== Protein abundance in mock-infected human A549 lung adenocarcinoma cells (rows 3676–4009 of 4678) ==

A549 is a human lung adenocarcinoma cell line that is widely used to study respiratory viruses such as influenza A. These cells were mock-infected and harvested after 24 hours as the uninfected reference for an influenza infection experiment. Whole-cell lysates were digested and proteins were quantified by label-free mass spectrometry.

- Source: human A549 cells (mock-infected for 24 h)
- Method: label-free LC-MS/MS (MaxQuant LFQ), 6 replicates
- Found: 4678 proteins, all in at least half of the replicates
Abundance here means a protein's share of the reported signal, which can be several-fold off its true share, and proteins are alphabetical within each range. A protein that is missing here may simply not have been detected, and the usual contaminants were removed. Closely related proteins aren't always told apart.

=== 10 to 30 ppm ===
- ACSF2 Medium-chain acyl-CoA ligase ACSF2, mitochondrial
- ADGRG6 Adhesion G-protein coupled receptor G6
- AFAP1L2 Actin filament-associated protein 1-like 2
- AKAP8L A-kinase anchor protein 8-like
- AKT1S1 Proline-rich AKT1 substrate 1
- ALAD Delta-aminolevulinic acid dehydratase
- ALDH6A1 Methylmalonate-semialdehyde/malonate-semialdehyde dehydrogenase [acylating], mitochondrial
- ANKRD17 Ankyrin repeat domain-containing protein 17
- ANO10 Anoctamin-10
- ARFGAP3 ADP-ribosylation factor GTPase-activating protein 3
- ARFGEF1 Brefeldin A-inhibited guanine nucleotide-exchange protein 1
- ARFIP2 Arfaptin-2
- ARL8B ADP-ribosylation factor-like protein 8B
- ASRGL1 Isoaspartyl peptidase/L-asparaginase
- AVEN Cell death regulator Aven
- BCAP29 B-cell receptor-associated protein 29
- BCKDHA 2-oxoisovalerate dehydrogenase subunit alpha, mitochondrial
- BNIP2 BCL2/adenovirus E1B 19 kDa protein-interacting protein 2
- C2CD5 C2 domain-containing protein 5
- CDK7 Cyclin-dependent kinase 7
- CDS2 Phosphatidate cytidylyltransferase 2
- CEP43 Centrosomal protein 43
- CGGBP1 CGG triplet repeat-binding protein 1
- CHAC2 Glutathione-specific gamma-glutamylcyclotransferase 2
- CHAF1A Chromatin assembly factor 1 subunit A
- CHID1 Chitinase domain-containing protein 1
- CIAO3 Cytosolic iron-sulfur assembly component 3
- CNOT7 CCR4-NOT transcription complex subunit 7
- COA7 Cytochrome c oxidase assembly factor 7
- COG3 Conserved oligomeric Golgi complex subunit 3
- COX11 Cytochrome c oxidase assembly protein COX11, mitochondrial
- CPEB2/CPEB3 Cytoplasmic polyadenylation element-binding protein 2
- CRYZL1 Quinone oxidoreductase-like protein 1
- CSTF2T Cleavage stimulation factor subunit 2 tau variant
- CTTNBP2NL CTTNBP2 N-terminal-like protein
- CXADR Coxsackievirus and adenovirus receptor
- CYP20A1 Cytochrome P450 20A1
- DCAKD Dephospho-CoA kinase domain-containing protein
- DCDC2 Doublecortin domain-containing protein 2
- DCP1A mRNA-decapping enzyme 1A
- DHPS Deoxyhypusine synthase
- DICER1 Endoribonuclease Dicer
- DNAJC1 DnaJ homolog subfamily C member 1
- DPH5 Diphthine methyl ester synthase
- DPP7 Dipeptidyl peptidase 2
- DUSP11 RNA/RNP complex-1-interacting phosphatase
- DYNC2H1 Cytoplasmic dynein 2 heavy chain 1
- EPN2 Epsin-2
- ERCC3 General transcription and DNA repair factor IIH helicase/translocase subunit XPB
- EXOG Nuclease EXOG, mitochondrial
- FCF1 rRNA-processing protein FCF1 homolog
- FERMT1 Fermitin family homolog 1
- FHIP2A FHF complex subunit HOOK interacting protein 2A
- FLVCR1 Choline/ethanolamine transporter FLVCR1
- FMC1 Protein FMC1 homolog
- FOSL2 Fos-related antigen 2
- FOXK2 Forkhead box protein K2
- GABARAPL2 Gamma-aminobutyric acid receptor-associated protein-like 2
- GCDH Glutaryl-CoA dehydrogenase, mitochondrial
- GFPT2 Glutamine--fructose-6-phosphate aminotransferase [isomerizing] 2
- GGA1 ADP-ribosylation factor-binding protein GGA1
- GIT2 ARF GTPase-activating protein GIT2
- GOLM1 Golgi membrane protein 1
- GON7 EKC/KEOPS complex subunit GON7
- GSTM3 Glutathione S-transferase Mu 3
- HACL1 2-hydroxyacyl-CoA lyase 1
- HAUS8 HAUS augmin-like complex subunit 8
- HDAC6 Protein deacetylase HDAC6
- HEATR5B HEAT repeat-containing protein 5B
- HMCES Abasic site processing protein HMCES
- HMMR Hyaluronan mediated motility receptor
- HPS3 BLOC-2 complex member HPS3
- HTRA2 Serine protease HTRA2, mitochondrial
- IBTK Inhibitor of Bruton tyrosine kinase
- IFT74 Intraflagellar transport protein 74 homolog
- INTS4 Integrator complex subunit 4
- IRAK1 Interleukin-1 receptor-associated kinase 1
- IRF3 Interferon regulatory factor 3
- IRS1 Insulin receptor substrate 1
- IVNS1ABP Influenza virus NS1A-binding protein
- JAG1 Protein jagged-1
- JUNB Transcription factor JunB
- KCMF1 E3 ubiquitin-protein ligase KCMF1
- KMT2C Histone-lysine N-methyltransferase 2C
- KRI1 Protein KRI1 homolog
- LCMT1 Leucine carboxyl methyltransferase 1
- LGALS3BP Galectin-3-binding protein
- LRRC20 Leucine-rich repeat-containing protein 20
- LRRC41 Leucine-rich repeat-containing protein 41
- LYRM7 Complex III assembly factor LYRM7
- MAGED1 Melanoma-associated antigen D1
- MAP2K6 Dual specificity mitogen-activated protein kinase kinase 6
- MAP7D3 MAP7 domain-containing protein 3
- MAPKAPK2 MAP kinase-activated protein kinase 2
- MARK3 MAP/microtubule affinity-regulating kinase 3
- MASTL Serine/threonine-protein kinase greatwall
- MCEE Methylmalonyl-CoA epimerase, mitochondrial
- MCM3AP Germinal-center associated nuclear protein
- MOSPD2 Motile sperm domain-containing protein 2
- MPC2 Mitochondrial pyruvate carrier 2
- MPDZ Multiple PDZ domain protein
- MPG DNA-3-methyladenine glycosylase
- MTA3 Metastasis-associated protein MTA3
- MYO9B Unconventional myosin-IXb
- NEK7 Serine/threonine-protein kinase Nek7
- NF1 Neurofibromin
- NFKBIB NF-kappa-B inhibitor beta
- NSUN4 5-cytosine rRNA methyltransferase NSUN4
- NTS Neurotensin/neuromedin N
- NUDT15 Nucleotide triphosphate diphosphatase NUDT15
- OARD1 ADP-ribose glycohydrolase OARD1
- ORC6 Origin recognition complex subunit 6
- OS9 Protein OS-9
- OTUD4 OTU domain-containing protein 4
- OXSM 3-oxoacyl-[acyl-carrier-protein] synthase, mitochondrial
- PALS1 Protein PALS1
- PCCA Propionyl-CoA carboxylase alpha chain, mitochondrial
- PCIF1 mRNA (2'-O-methyladenosine-N(6)-)-methyltransferase
- PDPK1 3-phosphoinositide-dependent protein kinase 1
- PDZD11 PDZ domain-containing protein 11
- PHC3 Polyhomeotic-like protein 3
- PHF3 PHD finger protein 3
- PHLDA2 Pleckstrin homology-like domain family A member 2
- PIK3C3 Phosphatidylinositol 3-kinase catalytic subunit type 3
- PINX1 PIN2/TERF1-interacting telomerase inhibitor 1
- POLR1D DNA-directed RNA polymerases I and III subunit RPAC2
- POLR2I DNA-directed RNA polymerase II subunit RPB9
- PROCR Endothelial protein C receptor
- PRPF39 Pre-mRNA-processing factor 39
- PURB Transcriptional regulator protein Pur-beta
- RAB4A Ras-related protein Rab-4A
- RABGGTA Geranylgeranyl transferase type-2 subunit alpha
- RASSF7 Ras association domain-containing protein 7
- RBMS2 RNA-binding motif, single-stranded-interacting protein 2
- RCCD1 RCC1 domain-containing protein 1
- RDH10 Retinol dehydrogenase 10
- REL Proto-oncogene c-Rel
- REPS1 RalBP1-associated Eps domain-containing protein 1
- RHOF Rho-related GTP-binding protein RhoF
- RHOT1 Mitochondrial Rho GTPase 1
- RIDA 2-iminobutanoate/2-iminopropanoate deaminase
- RIGI Antiviral innate immune response receptor RIG-I
- RIOK1 Serine/threonine-protein kinase RIO1
- RIOK2 Serine/threonine-protein kinase RIO2
- RLIG1 RNA ligase 1
- RPTOR Regulatory-associated protein of mTOR
- RRAGC/RRAGD Ras-related GTP-binding protein C
- RSRC2 Arginine/serine-rich coiled-coil protein 2
- SAMD4B Protein Smaug homolog 2
- SAP130 Histone deacetylase complex subunit SAP130
- SDE2 Splicing regulator SDE2
- SEC11A Signal peptidase complex catalytic subunit SEC11A
- SEC14L2 SEC14-like protein 2
- SEPTIN6 Septin-6
- SFXN4 Sideroflexin-4
- SLC39A10 Zinc transporter ZIP10
- SMARCAL1 SWI/SNF-related matrix-associated actin-dependent regulator of chromatin subfamily A-like protein 1
- SPAG1 Sperm-associated antigen 1
- SPC25 Kinetochore protein Spc25
- SPOUT1 28S rRNA (uridine-N(3))-methyltransferase
- STX18 Syntaxin-18
- SURF1 Surfeit locus protein 1
- SVIL Supervillin
- SYNJ2 Synaptojanin-2
- TACC3 Transforming acidic coiled-coil-containing protein 3
- TAF10 Transcription initiation factor TFIID subunit 10
- TAP1 Antigen peptide transporter 1
- TBC1D10B TBC1 domain family member 10B
- TBC1D17 TBC1 domain family member 17
- TBCC Tubulin-specific chaperone C
- TLE3 Transducin-like enhancer protein 3
- TLK2 Serine/threonine-protein kinase tousled-like 2
- TMEM30A Cell cycle control protein 50A
- TOE1 Target of EGR1 protein 1
- TPMT Thiopurine S-methyltransferase
- TRIM33 E3 ubiquitin-protein ligase TRIM33
- TRIM56 E3 ubiquitin-protein ligase TRIM56
- TTC17 Tetratricopeptide repeat protein 17
- TTI2 TELO2-interacting protein 2
- TXNDC15 Thioredoxin domain-containing protein 15
- TXNL4A Thioredoxin-like protein 4A
- UAP1 UDP-N-acetylhexosamine pyrophosphorylase
- UBR7 Putative E3 ubiquitin-protein ligase UBR7
- VPS18 Vacuolar protein sorting-associated protein 18 homolog
- VPS50 Syndetin
- WAC WW domain-containing adapter protein with coiled-coil
- WASHC3 WASH complex subunit 3
- WDR48 WD repeat-containing protein 48
- WDR70 WD repeat-containing protein 70
- WDR76 WD repeat-containing protein 76
- WFS1 Wolframin
- WIZ Protein Wiz
- ZC2HC1A Zinc finger C2HC domain-containing protein 1A
- ZC3H7B Zinc finger CCCH domain-containing protein 7B
- ZWILCH Protein zwilch homolog

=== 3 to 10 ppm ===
- ACSS2 Acetyl-coenzyme A synthetase, cytoplasmic
- ACTR10 Actin-related protein 10
- ACYP1 Acylphosphatase-1
- ADGRG1 Adhesion G-protein coupled receptor G1
- AMD1 S-adenosylmethionine decarboxylase proenzyme
- AMIGO2 Amphoterin-induced protein 2
- APTX Aprataxin
- ARHGEF2 Rho guanine nucleotide exchange factor 2
- ASS1 Argininosuccinate synthase
- ATP2C1 Calcium-transporting ATPase type 2C member 1
- AVL9 Late secretory pathway protein AVL9 homolog
- BABAM2 BRISC and BRCA1-A complex member 2
- C18orf21 UPF0711 protein C18orf21
- C2orf49 Ashwin
- CADM1 Cell adhesion molecule 1
- CASC3 Protein CASC3
- CCDC80 Coiled-coil domain-containing protein 80
- CCDC88A Girdin
- CDC34 Ubiquitin-conjugating enzyme E2 R1
- CDC42BPA Serine/threonine-protein kinase MRCK alpha
- CDC45 Cell division control protein 45 homolog
- CEBPB CCAAT/enhancer-binding protein beta
- CENPX Centromere protein X
- CGAS Cyclic GMP-AMP synthase
- COA1 Cytochrome c oxidase assembly factor 1 homolog
- COMMD5 COMM domain-containing protein 5
- COQ9 Ubiquinone biosynthesis protein COQ9, mitochondrial
- COX7C Cytochrome c oxidase subunit 7C, mitochondrial
- CTU1 Cytoplasmic tRNA 2-thiolation protein 1
- CTU2 Cytoplasmic tRNA 2-thiolation protein 2
- CUSTOS Protein CUSTOS
- DAGLB Diacylglycerol lipase-beta
- DDX28 Probable ATP-dependent RNA helicase DDX28
- DHCR24 Delta(24)-sterol reductase
- DHRSX Polyprenol dehydrogenase
- DHTKD1 2-oxoadipate dehydrogenase complex component E1
- DHX33 ATP-dependent RNA helicase DHX33
- DOHH Deoxyhypusine hydroxylase
- DPF2 Zinc finger protein ubi-d4
- DPH2 2-(3-amino-3-carboxypropyl)histidine synthase subunit 2
- ECSIT Evolutionarily conserved signaling intermediate in Toll pathway, mitochondrial
- EMC10 ER membrane protein complex subunit 10
- ENDOD1 Endonuclease domain-containing 1 protein
- FAM20B Glycosaminoglycan xylosylkinase
- FAM83G Protein FAM83G
- FMNL2 Formin-like protein 2
- FOXRED1 FAD-dependent oxidoreductase domain-containing protein 1
- FUCA2 Plasma alpha-L-fucosidase
- GFM2 Ribosome-releasing factor 2, mitochondrial
- GGA2 ADP-ribosylation factor-binding protein GGA2
- GPATCH1 G patch domain-containing protein 1
- GSPT2 Eukaryotic peptide chain release factor GTP-binding subunit ERF3B
- HIP1R Huntingtin-interacting protein 1-related protein
- HMGN4 High mobility group nucleosome-binding domain-containing protein 4
- ICMT Protein-S-isoprenylcysteine O-methyltransferase
- ITPK1 Inositol-tetrakisphosphate 1-kinase
- KALRN Kalirin
- KAT7 Histone acetyltransferase KAT7
- KIAA1217 Sickle tail protein homolog
- KIF14 Kinesin-like protein KIF14
- LGALSL Galectin-related protein
- LHPP Phospholysine phosphohistidine inorganic pyrophosphate phosphatase
- LYSMD2 LysM and putative peptidoglycan-binding domain-containing protein 2
- MALT1 Mucosa-associated lymphoid tissue lymphoma translocation protein 1
- MAN2A1 Alpha-mannosidase 2
- MCAT Malonyl-CoA-acyl carrier protein transacylase, mitochondrial
- MECP2 Methyl-CpG-binding protein 2
- METTL14 N(6)-adenosine-methyltransferase non-catalytic subunit METTL14
- MICAL2 [F-actin]-monooxygenase MICAL2
- MICAL3 [F-actin]-monooxygenase MICAL3
- MKLN1 Muskelin
- MKRN2 E3 ubiquitin-protein ligase makorin-2
- MORC2 ATPase MORC2
- MRPL35 Large ribosomal subunit protein bL35m
- MRPL42 Large ribosomal subunit protein mL42
- MRPS21 Small ribosomal subunit protein bS21m
- MTERF3 Transcription termination factor 3, mitochondrial
- MTG1 Mitochondrial ribosome-associated GTPase 1
- MTMR6 Phosphatidylinositol-3,5-bisphosphate 3-phosphatase MTMR6
- NAA40 N-alpha-acetyltransferase 40
- NCAPD3 Condensin-2 complex subunit D3
- NCK1 SH2/SH3 adapter protein NCK1
- NDUFA1 NADH dehydrogenase [ubiquinone] 1 alpha subcomplex subunit 1
- NEDD4L E3 ubiquitin-protein ligase NEDD4-like
- NKIRAS2 NF-kappa-B inhibitor-interacting Ras-like protein 2
- NMES1 Normal mucosa of esophagus-specific gene 1 protein
- NOA1 Nitric oxide-associated protein 1
- NOL12 Nucleolar protein 12
- ORC1 Origin recognition complex subunit 1
- OTUD7B OTU domain-containing protein 7B
- PEX11B Peroxisomal membrane protein 11B
- PEX5 Peroxisomal targeting signal 1 receptor
- PHLDB2 Pleckstrin homology-like domain family B member 2
- PI4K2A Phosphatidylinositol 4-kinase type 2-alpha
- PI4KA Phosphatidylinositol 4-kinase alpha
- POLR1F DNA-directed RNA polymerase I subunit RPA43
- POLR2F DNA-directed RNA polymerases I, II, and III subunit RPABC2
- POLR2L DNA-directed RNA polymerases I, II, and III subunit RPABC5
- POU2F1/POU2F3 POU domain, class 2, transcription factor 1
- PPP1R12C Protein phosphatase 1 regulatory subunit 12C
- PRKCD Protein kinase C delta type
- PTPN6 Tyrosine-protein phosphatase non-receptor type 6
- QRICH1 Transcriptional regulator QRICH1
- RAB3D Ras-related protein Rab-3D
- RAB8B Ras-related protein Rab-8B
- RAB9A Ras-related protein Rab-9A
- RAPH1 Ras-associated and pleckstrin homology domains-containing protein 1
- RARS2 Probable arginine--tRNA ligase, mitochondrial
- RBKS Ribokinase
- RBMS1 RNA-binding motif, single-stranded-interacting protein 1
- RING1 E3 ubiquitin-protein ligase RING1
- RNF214 RING finger protein 214
- ROBO1 Roundabout homolog 1
- SELENOS Selenoprotein S
- SERF2 Small EDRK-rich factor 2
- SHANK2 SH3 and multiple ankyrin repeat domains protein 2
- SLC12A4 Solute carrier family 12 member 4
- SLC35F6 Solute carrier family 35 member F6
- SLU7 Pre-mRNA-splicing factor SLU7
- SP100 Nuclear autoantigen Sp-100
- SPEN Msx2-interacting protein
- SRR Serine racemase
- STK10 Serine/threonine-protein kinase 10
- SYF2 Pre-mRNA-splicing factor SYF2
- TASOR Protein TASOR
- TFB1M Dimethyladenosine transferase 1, mitochondrial
- TFCP2 Alpha-globin transcription factor CP2
- TIPIN TIMELESS-interacting protein
- TMED5 Transmembrane emp24 domain-containing protein 5
- TMEM245 Transmembrane protein 245
- TRAPPC12 Trafficking protein particle complex subunit 12
- TRAPPC8 Trafficking protein particle complex subunit 8
- TRIM21 E3 ubiquitin-protein ligase TRIM21
- UGT1A6/UGT1A1/UGT1A4 UDP-glucuronosyltransferase 1A6
- URB2 Unhealthy ribosome biogenesis protein 2 homolog
- USP19 Ubiquitin carboxyl-terminal hydrolase 19
- VPS37A Vacuolar protein sorting-associated protein 37A
- WDR13 WD repeat-containing protein 13
- ZC3H7A Zinc finger CCCH domain-containing protein 7A